Title: Protein content of human esophageal biopsies from people without active eosinophilic esophagitis [1-266 of 2132]

Endoscopic biopsies of the esophagus were taken from people with no active eosinophilic esophagitis. This group includes people who never had the disease and patients with a history of it whose biopsies showed no eosinophils at the time. Biopsies were lysed whole in urea and analysed by label-free mass spectrometry, so the list reflects mainly the stratified squamous epithelium that lines the esophagus, with some underlying tissue and blood.

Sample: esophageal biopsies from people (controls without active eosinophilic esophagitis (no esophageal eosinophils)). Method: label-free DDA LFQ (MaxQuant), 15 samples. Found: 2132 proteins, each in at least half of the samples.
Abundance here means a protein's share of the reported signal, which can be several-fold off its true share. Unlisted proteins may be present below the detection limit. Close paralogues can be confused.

• KRT4 Keratin, type II cytoskeletal 4  81000 ppm
• HBA1 Hemoglobin subunit alpha  72000 ppm
• KRT13 Keratin, type I cytoskeletal 13  66000 ppm
• HSPB1 Heat shock protein beta-1  40000 ppm
• HBB Hemoglobin subunit beta  40000 ppm
• Actb Actin, cytoplasmic 1  33000 ppm
• ALB Albumin  30000 ppm
• ANXA1 Annexin A1  27000 ppm
• KRT5 Keratin, type II cytoskeletal 5  26000 ppm
• CRNN Cornulin  21000 ppm
• S100A8 Protein S100-A8  18000 ppm
• H2BC9/H2BC18 Histone H2B type 1-H  18000 ppm
• S100A9 Protein S100-A9  16000 ppm
• KRT6A Keratin, type II cytoskeletal 6A  14000 ppm
• Hist2h2aa1/H2ac20 Histone H2A type 2-A  12000 ppm
• S100A11 Protein S100-A11  9200 ppm
• H3c1 Histone H3.1  8600 ppm
• KRT19 Keratin, type I cytoskeletal 19  8100 ppm
• H1-4 Histone H1.4  7100 ppm
• FABP5 Fatty acid-binding protein 5  6800 ppm
• H4c1 Histone H4  5800 ppm
• SFN 14-3-3 protein sigma  5800 ppm
• LGALS7 Galectin-7  5600 ppm
• ANXA2 Annexin A2  5400 ppm
• PPIA Peptidyl-prolyl cis-trans isomerase A  5100 ppm
• KRT6B Keratin, type II cytoskeletal 6B  5100 ppm
• AHNAK2 Protein AHNAK2  4700 ppm
• EEF1A1/EEF1A1P5 Elongation factor 1-alpha 1  4300 ppm
• GSTP1 Glutathione S-transferase P  4100 ppm
• TXN Thioredoxin  4100 ppm
• YWHAZ 14-3-3 protein zeta/delta  4000 ppm
• IL1RN Interleukin-1 receptor antagonist protein  3900 ppm
• GAPDH Glyceraldehyde-3-phosphate dehydrogenase  3800 ppm
• ENO1 Alpha-enolase  3700 ppm
• TGM3 Protein-glutamine gamma-glutamyltransferase E  3500 ppm
• H1-5 Histone H1.5  3400 ppm
• SPRR3 Small proline-rich protein 3  3100 ppm
• TMSB4X Thymosin beta-4  3100 ppm
• CSTB Cystatin-B  3000 ppm
• ALDOA Fructose-bisphosphate aldolase A  2800 ppm
• KRT15 Keratin, type I cytoskeletal 15  2700 ppm
• PKM Pyruvate kinase PKM  2500 ppm
• AHNAK Neuroblast differentiation-associated protein AHNAK  2400 ppm
• IGLC3 Immunoglobulin lambda constant 3  2400 ppm
• PRDX1 Peroxiredoxin-1  2300 ppm
• KRT78 Keratin, type II cytoskeletal 78  2300 ppm
• HMGN2 Non-histone chromosomal protein HMG-17  2300 ppm
• MIF Macrophage migration inhibitory factor  2100 ppm
• ACTG1 Actin, cytoplasmic 2  2100 ppm
• IGHG1 Immunoglobulin gamma-1 heavy chain  2100 ppm
• TAGLN2 Transgelin-2  1900 ppm
• PPL Periplakin  1900 ppm
• TMSB10 Thymosin beta-10  1800 ppm
• TPI1 Triosephosphate isomerase  1800 ppm
• JUP Junction plakoglobin  1800 ppm
• S100A16 Protein S100-A16  1800 ppm
• IGKC Immunoglobulin kappa constant  1800 ppm
• MYL6 Myosin light polypeptide 6  1700 ppm
• HSPA8 Heat shock cognate 71 kDa protein  1700 ppm
• PKP1 Plakophilin-1  1700 ppm
• DSP Desmoplakin  1600 ppm
• PGAM1 Phosphoglycerate mutase 1  1600 ppm
• S100A14 Protein S100-A14  1500 ppm
• CALML3 Calmodulin-like protein 3  1500 ppm
• PFN1 Profilin-1  1500 ppm
• TUBA1B Tubulin alpha-1B chain  1500 ppm
• HNRNPA1 Heterogeneous nuclear ribonucleoprotein A1  1500 ppm
• RPS20 Small ribosomal subunit protein uS10  1500 ppm
• PGD 6-phosphogluconate dehydrogenase, decarboxylating  1400 ppm
• TUBB4B Tubulin beta-4B chain  1400 ppm
• SERPINB1 Leukocyte elastase inhibitor  1400 ppm
• ZNF185 Zinc finger protein 185  1400 ppm
• APOA1 Apolipoprotein A-I  1400 ppm
• EIF4B Eukaryotic translation initiation factor 4B  1400 ppm
• SERPINB3 Serpin B3  1300 ppm
• MT1X Metallothionein-1X  1300 ppm
• HSPA1A/HSPA1B Heat shock 70 kDa protein 1A  1300 ppm
• TPM3 Tropomyosin alpha-3 chain  1300 ppm
• LDHA L-lactate dehydrogenase A chain  1300 ppm
• MUC21 Mucin-21  1300 ppm
• SH3BGRL3 SH3 domain-binding glutamic acid-rich-like protein 3  1300 ppm
• PGK1 Phosphoglycerate kinase 1  1200 ppm
• TF Serotransferrin  1200 ppm
• LMNA Prelamin-A/C  1200 ppm
• TRIM29 Tripartite motif-containing protein 29  1200 ppm
• CRABP2 Cellular retinoic acid-binding protein 2  1200 ppm
• SPINK5 Serine protease inhibitor Kazal-type 5  1200 ppm
• GBP6 Guanylate-binding protein 6  1100 ppm
• CFL1 Cofilin-1  1100 ppm
• PTMA Prothymosin alpha  1100 ppm
• ATP5F1B ATP synthase F(1) complex subunit beta, mitochondrial  1100 ppm
• DSG3 Desmoglein-3  1100 ppm
• HBD Hemoglobin subunit delta  1100 ppm
• SPRR1A Cornifin-A  1100 ppm
• EVPL Envoplakin  1100 ppm
• A2ML1 Alpha-2-macroglobulin-like protein 1  1100 ppm
• HMGB1 High mobility group protein B1  1100 ppm
• HNRNPC Heterogeneous nuclear ribonucleoproteins C1/C2  1100 ppm
• ECM1 Extracellular matrix protein 1  1100 ppm
• YWHAE 14-3-3 protein epsilon  1100 ppm
• ATP5F1A ATP synthase F(1) complex subunit alpha, mitochondrial  1100 ppm
• RPS19 Small ribosomal subunit protein eS19  1100 ppm
• MDH2 Malate dehydrogenase, mitochondrial  1000 ppm
• P4HB Protein disulfide-isomerase  1000 ppm
• EEF2 Elongation factor 2  1000 ppm
• RPL13 Large ribosomal subunit protein eL13  1000 ppm
• RPL8 Large ribosomal subunit protein uL2  1000 ppm
• H2BC17 Histone H2B type 1-O  990 ppm
• EZR Ezrin  990 ppm
• HSPE1 10 kDa heat shock protein, mitochondrial  980 ppm
• SCEL Sciellin  980 ppm
• HNRNPA2B1 Heterogeneous nuclear ribonucleoproteins A2/B1  980 ppm
• PDIA3 Protein disulfide-isomerase A3  970 ppm
• HSPA5 Endoplasmic reticulum chaperone BiP  970 ppm
• LY6D Lymphocyte antigen 6D  960 ppm
• RPL29 Large ribosomal subunit protein eL29  960 ppm
• EIF5A/EIF5A2/EIF5AL1 Eukaryotic translation initiation factor 5A-1  950 ppm
• NPM1 Nucleophosmin  940 ppm
• RPS11 Small ribosomal subunit protein uS17  930 ppm
• APOA2 Apolipoprotein A-II  910 ppm
• RPL10 Large ribosomal subunit protein uL16  900 ppm
• S100A6 Protein S100-A6  890 ppm
• LGALS3 Galectin-3  870 ppm
• COBLL1 Cordon-bleu protein-like 1  870 ppm
• SERPINA1 Alpha-1-antitrypsin  870 ppm
• YWHAB 14-3-3 protein beta/alpha  870 ppm
• UBXN4 UBX domain-containing protein 4  860 ppm, found in 13 of 15
• HSPD1 60 kDa heat shock protein, mitochondrial  860 ppm
• H1-2 Histone H1.2  850 ppm
• EIF4A1 Eukaryotic initiation factor 4A-I  840 ppm
• ALDH3A1 Aldehyde dehydrogenase, dimeric NADP-preferring  840 ppm
• YWHAG 14-3-3 protein gamma  840 ppm
• EEF1D Elongation factor 1-delta  830 ppm
• TUBB Tubulin beta chain  820 ppm
• RPL31 Large ribosomal subunit protein eL31  810 ppm
• ACTC1/ACTA1 Actin, alpha cardiac muscle 1  810 ppm
• PRDX5 Peroxiredoxin-5, mitochondrial  800 ppm
• Rpsa Small ribosomal subunit protein uS2  800 ppm
• RPLP1 Large ribosomal subunit protein P1  790 ppm
• TKT Transketolase  790 ppm
• ADH7 All-trans-retinol dehydrogenase [NAD(+)] ADH7  780 ppm
• KRT14 Keratin, type I cytoskeletal 14  780 ppm
• RPL4 Large ribosomal subunit protein uL4  760 ppm
• VIM Vimentin  760 ppm
• Calm2 Calmodulin-2  760 ppm
• RPS25 Small ribosomal subunit protein eS25  760 ppm
• HSP90AB1 Heat shock protein HSP 90-beta  760 ppm
• RPS8 Small ribosomal subunit protein eS8  760 ppm
• DNAJB1 DnaJ homolog subfamily B member 1  730 ppm
• CLIC1 Chloride intracellular channel protein 1  720 ppm
• ACTN4 Alpha-actinin-4  710 ppm
• COX5B Cytochrome c oxidase subunit 5B, mitochondrial  710 ppm
• S100A2 Protein S100-A2  700 ppm
• PRDX2 Peroxiredoxin-2  690 ppm
• RPL7A Large ribosomal subunit protein eL8  690 ppm
• RPS6 Small ribosomal subunit protein eS6  680 ppm
• IVL Involucrin  680 ppm
• H3-7 Histone H3-7  670 ppm
• RPL23A Large ribosomal subunit protein uL23  670 ppm
• RPL21 Large ribosomal subunit protein eL21  670 ppm
• PCBP1 Poly(rC)-binding protein 1  660 ppm
• RPL19 Large ribosomal subunit protein eL19  660 ppm
• RAN GTP-binding nuclear protein Ran  660 ppm
• MYH9 Myosin-9  650 ppm
• SPRR2A Small proline-rich protein 2A  650 ppm
• RPL11 Large ribosomal subunit protein uL5  640 ppm
• RPS14 Small ribosomal subunit protein uS11  640 ppm
• RPS2 Small ribosomal subunit protein uS5  630 ppm
• RPL26 Large ribosomal subunit protein uL24  630 ppm
• HNRNPM Heterogeneous nuclear ribonucleoprotein M  630 ppm
• RPL12 Large ribosomal subunit protein uL11  620 ppm
• RPS4X Small ribosomal subunit protein eS4, X isoform  620 ppm
• NME2 Nucleoside diphosphate kinase B  620 ppm
• RPL22 Large ribosomal subunit protein eL22  620 ppm
• SLC25A5 ADP/ATP translocase 2  610 ppm
• TALDO1 Transaldolase  610 ppm
• PEBP1 Phosphatidylethanolamine-binding protein 1  610 ppm
• RPL27A Large ribosomal subunit protein uL15  600 ppm
• RPS27 Small ribosomal subunit protein eS27  600 ppm
• Hist1h2ao/Hist1h2an/H2ac13/… Histone H2A type 1-O  590 ppm
• GSN Gelsolin  590 ppm
• RPS27A Ubiquitin-ribosomal protein eS31 fusion protein  590 ppm
• NHERF1 Na(+)/H(+) exchange regulatory cofactor NHE-RF1  580 ppm
• YWHAQ 14-3-3 protein theta  570 ppm
• erh Enhancer of rudimentary homolog  560 ppm
• SAMD9 Sterile alpha motif domain-containing protein 9  560 ppm
• TACSTD2 Tumor-associated calcium signal transducer 2  550 ppm
• CKMT1A Creatine kinase U-type, mitochondrial  550 ppm
• HP Haptoglobin  530 ppm, found in 14 of 15
• EEF1G Elongation factor 1-gamma  530 ppm
• VDAC2 Non-selective voltage-gated ion channel VDAC2  530 ppm
• DEFA3/DEFA1 Neutrophil defensin 3  520 ppm, found in 14 of 15
• CAPZA1 F-actin-capping protein subunit alpha-1  520 ppm
• RPL35 Large ribosomal subunit protein uL29  520 ppm
• HPX Hemopexin  520 ppm
• GPI Glucose-6-phosphate isomerase  520 ppm
• CTSB Cathepsin B  520 ppm
• SERBP1 SERPINE1 mRNA-binding protein 1  520 ppm
• RPL3 Large ribosomal subunit protein uL3  510 ppm
• Hnrnpk Heterogeneous nuclear ribonucleoprotein K  510 ppm
• LYPD3 Ly6/PLAUR domain-containing protein 3  510 ppm
• HNRNPU Heterogeneous nuclear ribonucleoprotein U  510 ppm
• RPL6 Large ribosomal subunit protein eL6  510 ppm
• RPL28 Large ribosomal subunit protein eL28  510 ppm
• NCCRP1 F-box only protein 50  500 ppm
• CALR Calreticulin  500 ppm
• CAPG Macrophage-capping protein  500 ppm
• H1-0 Histone H1.0  490 ppm
• RPS17 Small ribosomal subunit protein eS17  490 ppm
• CLCA4 Calcium-activated chloride channel regulator 4  490 ppm
• EIF4H Eukaryotic translation initiation factor 4H  490 ppm
• TGM1 Protein-glutamine gamma-glutamyltransferase K  480 ppm
• CA1 Carbonic anhydrase 1  480 ppm
• ACTR3 Actin-related protein 3  480 ppm
• CAP1 Adenylyl cyclase-associated protein 1  480 ppm
• A2M Alpha-2-macroglobulin  480 ppm
• ANXA8L1 Annexin A8-like protein 1  480 ppm
• KRT18 Keratin, type I cytoskeletal 18  470 ppm
• IGHA1 Immunoglobulin heavy constant alpha 1  470 ppm
• RPL23 Large ribosomal subunit protein uL14  470 ppm
• NUMA1 Nuclear mitotic apparatus protein 1  470 ppm
• DAPL1 Death-associated protein-like 1  470 ppm
• RAB10 Ras-related protein Rab-10  460 ppm
• RPS18 Small ribosomal subunit protein uS13  460 ppm
• RPS29 Small ribosomal subunit protein uS14  460 ppm
• HSP90B1 Endoplasmin  460 ppm
• KRT1 Keratin, type II cytoskeletal 1  460 ppm
• CAST Calpastatin  460 ppm
• VCP Transitional endoplasmic reticulum ATPase  460 ppm
• HSPA9 Stress-70 protein, mitochondrial  460 ppm
• RPL15 Large ribosomal subunit protein eL15  460 ppm
• COX5A Cytochrome c oxidase subunit 5A, mitochondrial  460 ppm
• SRSF3 Serine/arginine-rich splicing factor 3  450 ppm
• RPL24 Large ribosomal subunit protein eL24  450 ppm
• LDHB L-lactate dehydrogenase B chain  450 ppm
• KRT8 Keratin, type II cytoskeletal 8  450 ppm
• RPL32 Large ribosomal subunit protein eL32  450 ppm
• PKP3 Plakophilin-3  450 ppm
• RPL7 Large ribosomal subunit protein uL30  450 ppm
• RPL34 Large ribosomal subunit protein eL34  440 ppm
• IGHG2 Immunoglobulin heavy constant gamma 2  440 ppm
• HINT1 Adenosine 5'-monophosphoramidase HINT1  440 ppm
• RPS23 Small ribosomal subunit protein uS12  440 ppm
• NDRG1 Protein NDRG1  430 ppm
• CDC42 Cell division control protein 42 homolog  420 ppm
• TJP1 Tight junction protein 1  420 ppm
• SLC25A3 Solute carrier family 25 member 3  420 ppm
• RPS10 Small ribosomal subunit protein eS10  420 ppm
• TECR Very-long-chain enoyl-CoA reductase  420 ppm
• GDI2 Rab GDP dissociation inhibitor beta  410 ppm
• FGA Fibrinogen alpha chain  400 ppm
• CD59 CD59 glycoprotein  400 ppm
• DSTN Destrin  400 ppm
• HMGN3 High mobility group nucleosome-binding domain-containing protein 3  400 ppm, found in 11 of 15
• ARHGDIA Rho GDP-dissociation inhibitor 1  400 ppm
• RPS13 Small ribosomal subunit protein uS15  390 ppm
• PLS3 Plastin-3  390 ppm
• ALDH9A1 4-trimethylaminobutyraldehyde dehydrogenase  390 ppm
• RPLP0/RPLP0P6 Large ribosomal subunit protein uL10  390 ppm
• SERPINB5 Serpin B5  390 ppm
• COX6B1 Cytochrome c oxidase subunit 6B1  390 ppm
• RPL14 Large ribosomal subunit protein eL14  380 ppm
• PSMA5 Proteasome subunit alpha type-5  380 ppm
• CBR1 Carbonyl reductase [NADPH] 1  380 ppm
• RPL27 Large ribosomal subunit protein eL27  380 ppm
• SFPQ Splicing factor, proline- and glutamine-rich  380 ppm

Keratins 4 and 13, which mark the differentiated layers of non-keratinized squamous epithelium, rank first and third. They are joined by basal keratins 5, 15 and 19 and by cornified-envelope proteins such as cornulin, small proline-rich protein 3 and transglutaminase 3. Hemoglobin chains, albumin and immunoglobulins rank high because biopsies carry blood and plasma.